Title: NCU05279, Rhodanese domain-containing protein in Neurospora crassa

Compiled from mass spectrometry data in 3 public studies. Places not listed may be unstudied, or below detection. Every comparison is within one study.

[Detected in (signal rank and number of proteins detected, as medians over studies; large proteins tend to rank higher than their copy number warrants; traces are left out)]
mycelium; no. 1300 of 3600 (1 study)
conidia; no. 1500 of 3600 (1 study)
cultured cells; no. 1600 of 3200 (2 studies, 1400 to 1700)